## Tripartite motif-containing protein 44 (Trim44) in Rattus norvegicus

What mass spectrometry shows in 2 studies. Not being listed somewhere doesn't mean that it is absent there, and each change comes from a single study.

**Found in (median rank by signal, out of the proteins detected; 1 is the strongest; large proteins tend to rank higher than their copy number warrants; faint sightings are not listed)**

  primitive heart tube [rank 4800 of 7100 (1 study)]
  heart primordium [rank 4900 of 7200 (1 study)]
  INS-1E cells [rank 6500 of 10000 (1 study)]